Proteins covalently captured by the alkyne probe WEL028 at low dose in FES S700C knock-in human HL-60 neutrophil-like cells

HL-60 cells were gene-edited to carry a serine-to-cysteine change (S700C) in the ATP pocket of the endogenous tyrosine kinase FES, which makes FES react covalently with the complementary alkyne probe WEL028. Knock-in cells were differentiated into neutrophil-like cells and treated for 1 h with 100 nM WEL028 or DMSO vehicle. Labelled proteins were clicked to biotin-azide, enriched on streptavidin and compared with vehicle pull-downs.

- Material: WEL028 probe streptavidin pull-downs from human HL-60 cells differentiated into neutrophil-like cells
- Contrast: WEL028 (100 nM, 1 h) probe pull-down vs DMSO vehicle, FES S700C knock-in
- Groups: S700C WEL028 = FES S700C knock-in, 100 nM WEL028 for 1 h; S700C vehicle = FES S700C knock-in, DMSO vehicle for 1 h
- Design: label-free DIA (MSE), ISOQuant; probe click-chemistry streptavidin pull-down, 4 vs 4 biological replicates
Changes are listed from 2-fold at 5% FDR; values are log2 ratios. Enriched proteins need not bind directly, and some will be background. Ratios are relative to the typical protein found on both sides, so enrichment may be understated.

Of 126 proteins compared, 3 were enriched.

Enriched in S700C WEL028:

| gene name | protein name | log2 fold change | replicates agreeing |
| --- | --- | --- | --- |
| GAK | Cyclin-G-associated kinase | +3.6 | 4/4 |
| MAPK1 | Mitogen-activated protein kinase 1 | +3.2 | 4/4 |

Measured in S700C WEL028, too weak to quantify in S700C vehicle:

| gene | protein | replicates detected |
| --- | --- | --- |
| FES | Tyrosine-protein kinase Fes/Fps | 4/4 |

FES is captured only in probe-treated knock-in cells, showing engagement of the engineered kinase at a dose used for selective inhibition. GAK and MAPK1 are also enriched, which marks them as off-targets to keep in mind at this dose. The knock-in cells are a single edited clone.